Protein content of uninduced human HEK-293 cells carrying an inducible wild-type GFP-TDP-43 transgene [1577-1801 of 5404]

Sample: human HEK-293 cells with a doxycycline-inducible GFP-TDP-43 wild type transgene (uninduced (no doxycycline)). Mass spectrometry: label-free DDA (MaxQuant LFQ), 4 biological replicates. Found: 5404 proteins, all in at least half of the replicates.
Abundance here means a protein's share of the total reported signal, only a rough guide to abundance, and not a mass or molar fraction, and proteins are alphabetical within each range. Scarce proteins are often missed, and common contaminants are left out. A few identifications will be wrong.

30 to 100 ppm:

| Gene name | Protein name |
| --- | --- |
| ABCD3 | ATP-binding cassette sub-family D member 3 |
| ABRAXAS2 | BRISC complex subunit Abraxas 2 |
| ACADSB | Short/branched chain specific acyl-CoA dehydrogenase, mitochondrial |
| AHCTF1 | Protein ELYS |
| AKAP8L | A-kinase anchor protein 8-like |
| AP2A1 | AP-2 complex subunit alpha-1 |
| ARF4 | ADP-ribosylation factor 4 |
| ARGLU1 | Arginine and glutamate-rich protein 1 |
| ARHGAP1 | Rho GTPase-activating protein 1 |
| ARID1A | AT-rich interactive domain-containing protein 1A |
| ARPC1A | Actin-related protein 2/3 complex subunit 1A |
| ARPC1B | Actin-related protein 2/3 complex subunit 1B |
| ARPC2 | Actin-related protein 2/3 complex subunit 2 |
| ASCC3 | Activating signal cointegrator 1 complex subunit 3 |
| ASS1 | Argininosuccinate synthase |
| ATG3 | Ubiquitin-like-conjugating enzyme ATG3 |
| ATOX1 | Copper transport protein ATOX1 |
| ATP1B1 | Sodium/potassium-transporting ATPase subunit beta-1 |
| ATP6AP2 | Renin receptor |
| ATP6V0D1 | V-type proton ATPase subunit d 1 |
| BAG6 | Large proline-rich protein BAG6 |
| BCAT1 | Branched-chain-amino-acid aminotransferase, cytosolic |
| BLM | RecQ-like DNA helicase BLM |
| BOD1L1 | Biorientation of chromosomes in cell division protein 1-like 1 |
| BZW2 | eIF5-mimic protein 1 |
| CADM1 | Cell adhesion molecule 1 |
| CALD1 | Caldesmon |
| CARS2 | Probable cysteine--tRNA ligase, mitochondrial |
| CASK | Peripheral plasma membrane protein CASK |
| CC2D1A | Coiled-coil and C2 domain-containing protein 1A |
| CCNB1 | G2/mitotic-specific cyclin-B1 |
| CDK11A | Cyclin-dependent kinase 11A |
| CDK2 | Cyclin-dependent kinase 2 |
| CHAF1A | Chromatin assembly factor 1 subunit A |
| CHD1 | Chromodomain-helicase-DNA-binding protein 1 |
| CISD1 | CDGSH iron-sulfur domain-containing protein 1 |
| CLIP1 | CAP-Gly domain-containing linker protein 1 |
| CLPP | ATP-dependent Clp protease proteolytic subunit, mitochondrial |
| COPE | Coatomer subunit epsilon |
| COPS7B | COP9 signalosome complex subunit 7b |
| COX6C | Cytochrome c oxidase subunit 6C |
| CPVL | Probable serine carboxypeptidase CPVL |
| CREG1 | Protein CREG1 |
| CSRP2 | Cysteine and glycine-rich protein 2 |
| CTBP1 | C-terminal-binding protein 1 |
| CTBP2 | C-terminal-binding protein 2 |
| CTNNBL1 | Beta-catenin-like protein 1 |
| DDI2 | Protein DDI1 homolog 2 |
| DDX52 | Probable ATP-dependent RNA helicase DDX52 |
| DHX36 | ATP-dependent DNA/RNA helicase DHX36 |
| DIMT1 | Dimethyladenosine transferase |
| DPM1 | Dolichol-phosphate mannosyltransferase subunit 1 |
| DSC2 | Desmocollin-2 |
| DYNLL1 | Dynein light chain 1, cytoplasmic |
| EEF1E1 | Eukaryotic translation elongation factor 1 epsilon-1 |
| EFHD2 | EF-hand domain-containing protein D2 |
| EHD1 | EH domain-containing protein 1 |
| EHD4 | EH domain-containing protein 4 |
| EML4 | Echinoderm microtubule-associated protein-like 4 |
| ENY2 | Transcription and mRNA export factor ENY2 |
| ESF1 | ESF1 homolog |
| ESYT2 | Extended synaptotagmin-2 |
| FAF2 | FAS-associated factor 2 |
| FAHD2A/FAHD2B | Oxaloacetate tautomerase FAHD2A, mitochondrial |
| FAM136A | Protein FAM136A |
| FECH | Ferrochelatase, mitochondrial |
| GALK1 | Galactokinase |
| GAPVD1 | GTPase-activating protein and VPS9 domain-containing protein 1 |
| GBF1 | Golgi-specific brefeldin A-resistance guanine nucleotide exchange factor 1 |
| GCLM | Glutamate--cysteine ligase regulatory subunit |
| GINS3 | DNA replication complex GINS protein PSF3 |
| GNAI2 | Guanine nucleotide-binding protein G(i) subunit alpha-2 |
| GPATCH4 | G patch domain-containing protein 4 |
| GPHN | Gephyrin |
| GRIPAP1 | GRIP1-associated protein 1 |
| GSS | Glutathione synthetase |
| GTF3C1 | General transcription factor 3C polypeptide 1 |
| GTPBP1 | GTP-binding protein 1 |
| H2AC21 | Histone H2A type 2-B |
| HACL1 | 2-hydroxyacyl-CoA lyase 1 |
| HAUS1 | HAUS augmin-like complex subunit 1 |
| HBS1L | HBS1-like protein |
| HECTD1 | E3 ubiquitin-protein ligase HECTD1 |
| HEXA | Beta-hexosaminidase subunit alpha |
| HGS | Hepatocyte growth factor-regulated tyrosine kinase substrate |
| HMGA1 | High mobility group protein HMG-I/HMG-Y |
| HSD17B12 | Very-long-chain 3-oxoacyl-CoA reductase |
| HSDL2 | Hydroxysteroid dehydrogenase-like protein 2 |
| HTATSF1 | 17S U2 SnRNP complex component HTATSF1 |
| IKBIP | Inhibitor of nuclear factor kappa-B kinase-interacting protein |
| IPO11 | Importin-11 |
| KDM3B | Lysine-specific demethylase 3B |
| KIF23 | Kinesin-like protein KIF23 |
| KPNA4 | Importin subunit alpha-3 |
| KRI1 | Protein KRI1 homolog |
| LAMP1 | Lysosome-associated membrane glycoprotein 1 |
| LAMTOR1 | Ragulator complex protein LAMTOR1 |
| LARP4 | La-related protein 4 |
| LARP7 | La-related protein 7 |
| LGALS3 | Galectin-3 |
| LSM3 | U6 snRNA-associated Sm-like protein LSm3 |
| LSM6 | U6 snRNA-associated Sm-like protein LSm6 |
| LYPLA1 | Acyl-protein thioesterase 1 |
| MAGOH | Protein mago nashi homolog |
| MAZ | Myc-associated zinc finger protein |
| MBNL1 | Muscleblind-like protein 1 |
| MCFD2 | Multiple coagulation factor deficiency protein 2 |
| MEPCE | 7SK snRNA methylphosphate capping enzyme |
| MIX23 | Protein MIX23 |
| MLEC | Malectin |
| MMUT | Methylmalonyl-CoA mutase, mitochondrial |
| MOB1A/MOB1B | MOB kinase activator 1A |
| MRPL39 | Large ribosomal subunit protein mL39 |
| MRPL45 | Large ribosomal subunit protein mL45 |
| MRPS23 | Small ribosomal subunit protein mS23 |
| MRPS35 | Small ribosomal subunit protein mS35 |
| MRPS7 | Small ribosomal subunit protein uS7m |
| MTCH2 | Mitochondrial carrier homolog 2 |
| NAPG | Gamma-soluble NSF attachment protein |
| NCKAP1 | Nck-associated protein 1 |
| NCOA2 | Nuclear receptor coactivator 2 |
| NDRG3 | Protein NDRG3 |
| NDUFA10 | NADH dehydrogenase [ubiquinone] 1 alpha subcomplex subunit 10, mitochondrial |
| NDUFA2 | NADH dehydrogenase [ubiquinone] 1 alpha subcomplex subunit 2 |
| NDUFA9 | NADH dehydrogenase [ubiquinone] 1 alpha subcomplex subunit 9, mitochondrial |
| NDUFAF4 | NADH dehydrogenase [ubiquinone] 1 alpha subcomplex assembly factor 4 |
| NDUFB11 | NADH dehydrogenase [ubiquinone] 1 beta subcomplex subunit 11, mitochondrial |
| NDUFS6 | NADH dehydrogenase [ubiquinone] iron-sulfur protein 6, mitochondrial |
| NDUFV2 | NADH dehydrogenase [ubiquinone] flavoprotein 2, mitochondrial |
| NELFB | Negative elongation factor B |
| NHLRC2 | NHL repeat-containing protein 2 |
| NHP2 | H/ACA ribonucleoprotein complex subunit 2 |
| NIPBL | Nipped-B-like protein |
| NIPSNAP1 | Protein NipSnap homolog 1 |
| NIPSNAP2 | Protein NipSnap homolog 2 |
| NUP58 | Nucleoporin p58/p45 |
| OSBP | Oxysterol-binding protein 1 |
| PAFAH1B1 | Platelet-activating factor acetylhydrolase IB subunit beta |
| PAM16 | Mitochondrial import inner membrane translocase subunit TIM16 |
| PCNT | Pericentrin |
| PDHX | Pyruvate dehydrogenase protein X component, mitochondrial |
| PGM2 | Phosphopentomutase |
| PHKG2 | Phosphorylase b kinase gamma catalytic chain, liver/testis isoform |
| PLAA | Phospholipase A-2-activating protein |
| PLD3 | 5'-3' exonuclease PLD3 |
| PLOD1 | Procollagen-lysine,2-oxoglutarate 5-dioxygenase 1 |
| POLA2 | DNA polymerase alpha subunit B |
| POLR1A | DNA-directed RNA polymerase I subunit RPA1 |
| POLRMT | DNA-directed RNA polymerase, mitochondrial |
| POP1 | Ribonucleases P/MRP protein subunit POP1 |
| PPAN | Suppressor of SWI4 1 homolog |
| PPP2R5D | Serine/threonine-protein phosphatase 2A 56 kDa regulatory subunit delta isoform |
| PPP6R3 | Serine/threonine-protein phosphatase 6 regulatory subunit 3 |
| PRIM2 | DNA primase large subunit |
| PRKAR2A | cAMP-dependent protein kinase type II-alpha regulatory subunit |
| PRMT3 | Protein arginine N-methyltransferase 3 |
| PSMD10 | 26S proteasome non-ATPase regulatory subunit 10 |
| PTPA | Serine/threonine-protein phosphatase 2A activator |
| PTRHD1 | Putative peptidyl-tRNA hydrolase PTRHD1 |
| PWP2 | Periodic tryptophan protein 2 homolog |
| PYM1 | Partner of Y14 and mago |
| RAB18 | Ras-related protein Rab-18 |
| RAB3GAP2 | Rab3 GTPase-activating protein non-catalytic subunit |
| RAD21 | Double-strand-break repair protein rad21 homolog |
| RBBP6 | E3 ubiquitin-protein ligase RBBP6 |
| RBM27 | RNA-binding protein 27 |
| RBM34 | RNA-binding protein 34 |
| RECQL | ATP-dependent DNA helicase Q1 |
| RHOT2 | Mitochondrial Rho GTPase 2 |
| RNF2 | E3 ubiquitin-protein ligase RING2 |
| RO60 | RNA-binding protein RO60 |
| RPF2 | Ribosome production factor 2 homolog |
| RRM2 | Ribonucleoside-diphosphate reductase subunit M2 |
| RTF1 | RNA polymerase-associated protein RTF1 homolog |
| RTN3 | Reticulon-3 |
| SCML2 | Sex comb on midleg-like protein 2 |
| SCO2 | Protein SCO2 homolog, mitochondrial |
| SEC23B | Protein transport protein Sec23B |
| SEC31A | Protein transport protein Sec31A |
| SF3A2 | Splicing factor 3A subunit 2 |
| SFXN3 | Sideroflexin-3 |
| SH3GLB1 | Endophilin-B1 |
| SKIC2 | Superkiller complex protein 2 |
| SLC25A6 | ADP/ATP translocase 3 |
| SLFN11 | Schlafen family member 11 |
| SNAP23 | Synaptosomal-associated protein 23 |
| SNRNP40 | U5 small nuclear ribonucleoprotein 40 kDa protein |
| SPCS2 | Signal peptidase complex subunit 2 |
| SRSF10 | Serine/arginine-rich splicing factor 10 |
| SRSF5 | Serine/arginine-rich splicing factor 5 |
| STAG2 | Cohesin subunit SA-2 |
| STAM | Signal transducing adapter molecule 1 |
| SUCLA2 | Succinate--CoA ligase [ADP-forming] subunit beta, mitochondrial |
| SUGP2 | SURP and G-patch domain-containing protein 2 |
| SURF6 | Surfeit locus protein 6 |
| SYMPK | Symplekin |
| TACC3 | Transforming acidic coiled-coil-containing protein 3 |
| TARS2 | Threonine--tRNA ligase, mitochondrial |
| TBCD | Tubulin-specific chaperone D |
| TEX10 | Testis-expressed protein 10 |
| THOC3 | THO complex subunit 3 |
| TMA16 | Translation machinery-associated protein 16 |
| TMED4 | Transmembrane emp24 domain-containing protein 4 |
| TOR1AIP1 | Torsin-1A-interacting protein 1 |
| TOR1AIP2 | Torsin-1A-interacting protein 2 |
| TRIM33 | E3 ubiquitin-protein ligase TRIM33 |
| TRIP11 | Thyroid receptor-interacting protein 11 |
| TRMT1L | tRNA (guanine(27)-N(2))-dimethyltransferase |
| TSNAX | Translin-associated protein X |
| TTC4 | Tetratricopeptide repeat protein 4 |
| TUBGCP2 | Gamma-tubulin complex component 2 |
| TXLNG | Gamma-taxilin |
| UBA3 | NEDD8-activating enzyme E1 catalytic subunit |
| UBE2E1 | Ubiquitin-conjugating enzyme E2 E1 |
| UBXN7 | UBX domain-containing protein 7 |
| USP15 | Ubiquitin carboxyl-terminal hydrolase 15 |
| VAMP3 | Vesicle-associated membrane protein 3 |
| WAPL | Wings apart-like protein homolog |
| WDR18 | WD repeat-containing protein 18 |
| WDR44 | WD repeat-containing protein 44 |
| WDR82 | WD repeat-containing protein 82 |
| XAB2 | Pre-mRNA-splicing factor SYF1 |
| YKT6 | Synaptobrevin homolog YKT6 |
| ZCCHC8 | Zinc finger CCHC domain-containing protein 8 |
| ZPR1 | Zinc finger protein ZPR1 |